Homo sapiens MFSD10 (Major facilitator superfamily domain-containing protein 10) [Q14728] (entries 1 to 249 of 499)

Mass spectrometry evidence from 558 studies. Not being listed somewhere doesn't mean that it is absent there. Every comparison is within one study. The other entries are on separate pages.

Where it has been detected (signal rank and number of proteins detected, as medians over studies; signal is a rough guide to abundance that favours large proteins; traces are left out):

- decidua	no. 200 of 1900 (1 study)
- patient-derived tumoroids	no. 450 of 6600 (1 study)
- jejunal enteroids	no. 500 of 6700 (1 study)
- sputum	no. 460 of 2600 (1 study)
- metastatic pancreatic ductal adenocarcinoma tumor	no. 900 of 7000 (1 study)
- hepatic stellate cells	no. 1000 of 6400 (1 study)
- jejunal enterocytes	no. 1000 of 6200 (1 study)
- temporal artery	no. 880 of 4200 (1 study)
- breast	no. 1200 of 7300 (1 study)
- jejunal mucosa	no. 1200 of 6400 (1 study)
- bile duct	no. 990 of 4600 (1 study)
- iPSC-derived endothelial cells	no. 1200 of 6700 (1 study)
- astrocytes	no. 1000 of 4800 (2 studies, 750 to 1300)
- placenta barrier model	no. 1300 of 7000 (1 study)
- NCI-H660 cells	no. 1600 of 9500 (1 study)
- intestinal epithelial cell monolayers	no. 1300 of 5500 (1 study)
- 3D bone model	no. 1000 of 3300 (1 study)
- diffuse intrinsic pontine glioma cells	no. 1100 of 3800 (1 study)
- blood outgrowth endothelial cells	no. 1600 of 8300 (1 study)
- skin tumor	no. 1400 of 6500 (1 study)
- esophagus	no. 1200 of 4600 (2 studies, 640 to 1800)
- chorionic villi	no. 720 of 1500 (1 study)
- MCF10A cells	no. 1600 of 6800 (6 studies, 1100 to 3400)
- SK-MEL-2 cells	no. 1500 of 6600 (1 study)
- CD4+ T cells	no. 1700 of 7700 (2 studies, 1400 to 1900)
- 2-cell embryo	no. 1500 of 6100 (1 study)
- adrenal gland	no. 1600 of 6900 (2 studies, 1400 to 1900)
- PSN1 cells	no. 1800 of 8900 (1 study)
- blood neutrophils	no. 1200 of 3900 (8 studies, middle half 610 to 1400)
- pelvis bone marrow	no. 1500 of 5500 (1 study)
- liver endothelial cells	no. 1900 of 8400 (1 study)
- BJ fibroblasts	no. 1000 of 2500 (1 study)
- HL-60 cells	no. 1600 of 5700 (3 studies, 1200 to 2300)
- cardiac endothelial cells	no. 1900 of 8400 (1 study)
- coronary artery endothelial cells	no. 1400 of 4800 (1 study)
- MV4-11 cells	no. 1700 of 6700 (5 studies, 1100 to 3200)
- Huh-7 Lunet cells	no. 1100 of 2700 (1 study)
- peripheral blood leukemia cells	no. 1600 of 5600 (3 studies, 1500 to 1800)
- gastric tumor tissue	no. 830 of 1500 (1 study)
- liver sinusoidal endothelial cells	no. 1800 of 6800 (1 study)
- SKM-1 cells	no. 1700 of 6000 (1 study)
- aortic endothelial cells	no. 2000 of 8600 (1 study)
- astrocytes (Homo sapiens with Human immunodeficiency virus 1 with Severe acute respiratory syndrome coronavirus 2)	no. 1600 of 5600 (1 study)
- astrocytes (Homo sapiens with Severe acute respiratory syndrome coronavirus 2)	no. 1600 of 5600 (1 study)
- BEAS-2B cells	no. 1600 of 5100 (2 studies, 1400 to 1800)
- lung endothelial cells	no. 2100 of 8500 (1 study)
- RMG-1 cells	no. 1100 of 2500 (1 study)
- peripheral blood AML blasts	no. 1700 of 5500 (1 study)
- U-87 MG cells	no. 1900 of 7400 (3 studies, 1600 to 4500)
- neutrophils	no. 1300 of 3200 (3 studies, 1100 to 1400)
- skin fibroblasts	no. 1400 of 4000 (4 studies, 760 to 1700)
- pancreatic islets	no. 1900 of 6900 (1 study)
- HFF-1 cells (Homo sapiens with Human betaherpesvirus 5)	no. 1600 of 5100 (1 study)
- exocrine pancreas	no. 1900 of 6700 (1 study)
- low-grade serous ovarian cancer cells	no. 1300 of 3400 (1 study)
- HFF-1 cells	no. 2000 of 7200 (2 studies, 1900 to 2100)
- iPSC-derived dopaminergic neurons	no. 2200 of 8800 (1 study)
- occipital artery	no. 1500 of 4200 (1 study)
- MFM223 and MDA-MB-231 cells	no. 1900 of 6900 (1 study)
- EOL-1 cells	no. 1800 of 5900 (1 study)
- cytotrophoblast progenitor cells	no. 1300 of 2900 (1 study)
- myotubes	no. 1700 of 4800 (1 study)
- brain endothelial cells	no. 2300 of 8500 (1 study)
- carotid atherosclerotic plaque	no. 1600 of 4400 (1 study)
- kidney endothelial cells	no. 2300 of 8500 (1 study)
- pelvis	no. 1800 of 5400 (1 study)
- thoracic aorta	no. 2000 of 6800 (1 study)
- OCI-AML2 cells	no. 1800 of 5200 (2 studies, 1500 to 2100)
- vertebra bone marrow	no. 1800 of 5400 (1 study)
- iPSC-derived neurons	no. 2200 of 7500 (4 studies, 1800 to 3000)
- NCI-H292 cells	no. 1900 of 6000 (1 study)
- synovial fibroblasts	no. 1900 of 6000 (1 study)
- dermis	no. 1300 of 2500 (2 studies, 750 to 1800)
- urinary bladder	no. 1400 of 3100 (2 studies, 460 to 2300)
- Mono-Mac-6 cells	no. 2000 of 6000 (1 study)
- articular chondrocytes	no. 2200 of 7200 (1 study)
- leukemic stem/progenitor cells	no. 2300 of 7800 (1 study)
- HMC3 cells	no. 2300 of 8100 (2 studies, 1900 to 2700)
- SeAx cells	no. 1500 of 3500 (1 study)
- head and neck squamous cell carcinoma tumor	no. 2500 of 9200 (1 study)
- AML blasts	no. 2000 of 5800 (2 studies, 1800 to 2200)
- T47D cells	no. 2000 of 5900 (3 studies, 1000 to 2500)
- SW1463 cells	no. 2500 of 8600 (1 study)
- granulosa cells	no. 1800 of 4600 (3 studies, 1700 to 2000)
- skull bone marrow	no. 1700 of 4300 (1 study)
- THP-1 cells	no. 1800 of 4600 (12 studies, middle half 1700 to 2100)
- Calu-3 cells (Homo sapiens with Severe acute respiratory syndrome coronavirus 2)	no. 2300 of 7400 (4 studies, 1300 to 4400)
- craniopharyngioma	no. 1600 of 3600 (1 study)
- bone marrow mesenchymal stromal cells	no. 1900 of 4800 (2 studies, 1600 to 2200)
- ML-2 cells	no. 2100 of 5800 (1 study)
- IMR-90 cells	no. 2400 of 7500 (1 study)
- HT-29 cells	no. 2500 of 8300 (4 studies, 240 to 4900)
- iPSC-derived cardiomyocyte differentiation culture	no. 1800 of 4400 (1 study)
- N/TERT-1 keratinocytes	no. 2300 of 6900 (1 study)
- germinal vesicle oocytes	no. 2200 of 6000 (1 study)
- MDA-MB-231-LM2 cells	no. 2100 of 5600 (1 study)
- DU145 cells	no. 2200 of 6200 (2 studies, 1400 to 3000)
- SK-BR-3 cells	no. 2100 of 5600 (1 study)
- endothelial colony forming cells	no. 2600 of 8300 (1 study)
- dermal fibroblasts	no. 2200 of 6100 (4 studies, 1400 to 2900)
- macrophages	no. 1700 of 3600 (2 studies, 1500 to 2000)
- fibroblasts	no. 2000 of 4700 (3 studies, 1700 to 2000)
- induced pluripotent stem cells	no. 2600 of 7900 (12 studies, middle half 2100 to 3400)
- TT cells	no. 2600 of 8100 (1 study)
- low-density neutrophils	no. 1700 of 3200 (1 study)
- OVCAR-3 cells	no. 2700 of 8700 (2 studies, 1900 to 3600)
- organotypic epidermis	no. 2400 of 6700 (1 study)
- U937 cells	no. 2200 of 5800 (5 studies, 1500 to 3400)
- lung tumor	no. 2400 of 6600 (3 studies, 2300 to 4000)
- aortic valve	no. 1800 of 3800 (1 study)
- pericytes	no. 2400 of 6500 (1 study)
- MM6 cells	no. 2300 of 5900 (1 study)
- H441 cells	no. 2600 of 7700 (2 studies, 2200 to 3000)
- HUVEC	no. 2600 of 7500 (4 studies, 1300 to 3500)
- trophectoderm stem cells	no. 1700 of 3000 (1 study)
- THP-1 macrophages	no. 2100 of 4800 (7 studies, 1700 to 2900)
- umbilical vein endothelial cells	no. 2300 of 5600 (2 studies, 2200 to 2300)
- monocytes	no. 1600 of 2800 (1 study)
- skeletal muscle myotubes	no. 1800 of 3600 (1 study)
- enteroids	no. 2500 of 6300 (1 study)
- colorectal adenoma	no. 2200 of 5200 (2 studies, 2100 to 2400)
- gingival fibroblasts (Homo sapiens with Human alphaherpesvirus 1)	no. 2200 of 5200 (1 study)
- cancer-associated fibroblasts	no. 2600 of 6700 (2 studies, 2000 to 3200)
- kidney tubular epithelial cells	no. 3000 of 9200 (1 study)
- OCI-AML5 cells	no. 2400 of 5900 (1 study)
- cultured cancer cells	no. 2900 of 8300 (1 study)
- lung	no. 2700 of 7300 (4 studies, 1400 to 6100)
- mesenchymal stem cells	no. 1700 of 3000 (2 studies, 1200 to 2300)
- cultured adipocytes	no. 2400 of 6000 (1 study)
- PEO1 cells	no. 2500 of 6300 (1 study)
- MOLM-13 cells	no. 2800 of 7600 (2 studies, 2200 to 3300)
- neural stem cells	no. 2900 of 8400 (2 studies, 2500 to 3400)
- monocytes (Homo sapiens with Zika virus)	no. 1700 of 2800 (1 study)
- A549 cells (Homo sapiens with Influenza A virus)	no. 3000 of 8800 (2 studies, 2700 to 3400)
- induced neurons	no. 2800 of 7600 (3 studies, 1800 to 5400)
- sonicate fluid	no. 1700 of 2700 (1 study)
- thyroid gland	no. 2000 of 4000 (1 study)
- NB4 cells	no. 2300 of 4900 (2 studies, 2200 to 2300)
- ovarian carcinoma	no. 2200 of 4400 (1 study)
- valve interstitial cells	no. 2800 of 7600 (1 study)
- skull	no. 2100 of 4200 (2 studies, 2000 to 2200)
- HBLAK cells	no. 1600 of 2400 (1 study)
- CD8+ CAR-T cells	no. 2600 of 6400 (1 study)
- BT-474 cells	no. 2900 of 7700 (2 studies, 1700 to 4100)
- PLB-985 cells	no. 2500 of 5900 (1 study)
- MCF-7 cells	no. 2800 of 7000 (14 studies, middle half 2600 to 3900)
- NB1 cells	no. 3000 of 8300 (2 studies, 2800 to 3300)
- hepatocyte-like cells	no. 1900 of 3300 (1 study)
- U1 cells (Homo sapiens with Human immunodeficiency virus 1)	no. 2700 of 6400 (1 study)
- Huh7 cells (Homo sapiens with SARS coronavirus)	no. 2700 of 6500 (1 study)
- ME-1 cells	no. 2500 of 5800 (1 study)
- kidney cortex	no. 2600 of 6200 (1 study)
- mitral valve	no. 1800 of 3000 (1 study)
- RPE1 cells	no. 2400 of 5100 (2 studies, 1000 to 3800)
- vertebra	no. 2600 of 5700 (1 study)
- iPSC-derived cardiomyocytes	no. 3200 of 8800 (2 studies, 3000 to 3400)
- breast tumor	no. 2300 of 4600 (3 studies, 2300 to 2900)
- RT-112 cells	no. 1700 of 2600 (1 study)
- meninges	no. 1900 of 3100 (1 study)
- AML cells	no. 2500 of 5400 (2 studies, 1900 to 3100)
- Tig120 fibroblasts	no. 2000 of 3500 (1 study)
- embryonic stem cells	no. 3100 of 8100 (4 studies, 1400 to 4000)
- KM12C cells	no. 2800 of 6800 (1 study)
- olfactory mucosa	no. 2000 of 3300 (1 study)
- A431 cells	no. 2700 of 6200 (2 studies, 1200 to 4300)
- MRC-5 cells	no. 2700 of 5900 (1 study)
- Hs 578T cells	no. 2700 of 5800 (1 study)
- PL-21 cells	no. 2700 of 5700 (1 study)
- BE(2)-C cells	no. 3000 of 7400 (1 study)
- CD4+ CAR-T cells	no. 2500 of 5100 (1 study)
- urothelial tumor cells	no. 2200 of 3700 (1 study)
- internal thoracic artery endothelial cells	no. 1900 of 3000 (1 study)
- Panc 10.05 cells	no. 2600 of 5500 (1 study)
- acute myeloid leukemia cells	no. 2300 of 4300 (1 study)
- VCaP cells	no. 2800 of 6300 (2 studies, 2700 to 3000)
- peripheral blood mononuclear cells	no. 2800 of 5900 (3 studies, 2100 to 3200)
- MRC-5 cells (Homo sapiens with Simian adenovirus Y25 with Severe acute respiratory syndrome coronavirus 2)	no. 2800 of 5900 (1 study)
- hepatic progenitor cells	no. 2100 of 3400 (1 study)
- neuroepithelial stem cells	no. 2100 of 3200 (1 study)
- HPAC cells	no. 2800 of 6100 (1 study)
- pericytes (Homo sapiens with Human immunodeficiency virus 1 with Severe acute respiratory syndrome coronavirus 2)	no. 2900 of 6500 (1 study)
- MDA-MB-231 cells	no. 2800 of 5900 (14 studies, middle half 1900 to 3700)
- CaOV3 cells	no. 2600 of 5000 (1 study)
- OCI-AML3 cells	no. 2400 of 4300 (3 studies, 2100 to 3200)
- CD8+ T cell clones	no. 2000 of 2800 (1 study)
- OE19 cells	no. 2100 of 3200 (1 study)
- intestinal organoid monolayers (Homo sapiens with microbial community)	no. 2900 of 6300 (1 study)
- iPSC-derived astrocytes	no. 3000 of 6800 (4 studies, 960 to 4500)
- MIA PaCa-2 cells	no. 3100 of 7000 (3 studies, 2900 to 4800)
- Calu-3 cells	no. 3200 of 7400 (2 studies, 2200 to 4200)
- gastric cancer cell lines	no. 3200 of 7500 (1 study)
- A375 cells	no. 3100 of 7000 (4 studies, 2000 to 4800)
- SIG-M5 cells	no. 2800 of 5800 (1 study)
- differentiated neurons	no. 2100 of 3200 (1 study)
- H4 neuroglioma cells	no. 2200 of 3500 (1 study)
- KM12L4a cells	no. 2900 of 5600 (1 study)
- SU.86.86 cells	no. 3400 of 7900 (1 study)
- SEM cells	no. 3400 of 8100 (1 study)
- LGG275 astrocytoma cells	no. 2800 of 5300 (1 study)
- pancreatic duct-like organoids	no. 2500 of 4200 (1 study)
- monocyte-derived macrophages	no. 2900 of 5700 (6 studies, 1000 to 3800)
- pancreas	no. 3000 of 6300 (2 studies, 2000 to 4100)
- microglia	no. 3300 of 7200 (1 study)
- hESC-derived organoids	no. 3300 of 7200 (1 study)
- skin organoid epidermis	no. 3200 of 7100 (1 study)
- differentiated neural progenitor cells	no. 3000 of 5900 (1 study)
- CD34+ bone marrow cells	no. 2500 of 4100 (1 study)
- pericytes (Homo sapiens with Severe acute respiratory syndrome coronavirus 2)	no. 3100 of 6500 (1 study)
- colon	no. 2900 of 5600 (2 studies, 2600 to 3200)
- Huh7 cells (Homo sapiens with MERS coronavirus)	no. 3200 of 6900 (1 study)
- BT-549 cells	no. 3300 of 7000 (1 study)
- CuFi-5 cells	no. 2400 of 3700 (1 study)
- intermediate monocytes	no. 2500 of 4100 (1 study)
- KM12 cells	no. 3300 of 6700 (1 study)
- blood	no. 2300 of 3400 (1 study)
- MDA-MB-468 cells	no. 3300 of 6700 (3 studies, 1700 to 5100)
- pancreatic tumor	no. 3600 of 8200 (2 studies, 2400 to 4900)
- NT2-D1 cells	no. 2800 of 4800 (1 study)
- bone marrow mesenchymal stem cells	no. 3000 of 5500 (2 studies, 2500 to 3500)
- dermal microvascular endothelial cells	no. 3300 of 6700 (2 studies, 3100 to 3500)
- iPSC-derived cardioids	no. 2700 of 4600 (1 study)
- U2OS cells	no. 3300 of 6500 (10 studies, middle half 2700 to 3500)
- skin	no. 2900 of 5200 (3 studies, 2300 to 3500)
- OV231 cells	no. 3500 of 7200 (1 study)
- HCT-15 cells	no. 3000 of 5400 (1 study)
- HSMM-C3 cells	no. 2600 of 4100 (1 study)
- cardiac organoids	no. 3000 of 5200 (2 studies, 2700 to 3200)
- kidney	no. 2600 of 3900 (1 study)
- H1299 cells	no. 3500 of 7300 (3 studies, 2400 to 3800)
- RKO cells	no. 3400 of 6700 (2 studies, 2400 to 4400)
- T-REx-293 cells	no. 3900 of 8900 (1 study)
- LNCaP cells	no. 3300 of 6300 (3 studies, 3100 to 4100)
- ARPE-19 cells	no. 3400 of 6600 (2 studies, 2400 to 4300)
- TIG-3 cells	no. 3400 of 6700 (1 study)
- left ventricle	no. 3400 of 6700 (2 studies, 2400 to 4500)
- DKFZ-BT66 cells	no. 3200 of 5700 (1 study)
- HT-1080 cells	no. 3800 of 8200 (3 studies, 3400 to 3900)
- PC-3 cells	no. 3600 of 7500 (3 studies, 2400 to 4100)
- GAMG cells	no. 3500 of 7000 (2 studies, 2800 to 4200)
- limbal epithelial stem cells	no. 2700 of 4100 (1 study)
- Caco-2 cells	no. 3300 of 6000 (2 studies, 2200 to 4400)
- synovial membrane	no. 3500 of 7000 (1 study)
- T cells	no. 3000 of 5100 (3 studies, 1900 to 3600)
- embryoid bodies	no. 2900 of 4700 (1 study)
- pancreatic stroma	no. 3100 of 5300 (1 study)
- giant cell tumor of bone cells	no. 3600 of 7000 (1 study)
- mobilized peripheral blood CD34+ cells	no. 3900 of 8300 (1 study)
- ovarian tumor	no. 3700 of 7300 (3 studies, 1200 to 4100)
- iPSC-derived macrophages	no. 4100 of 9100 (1 study)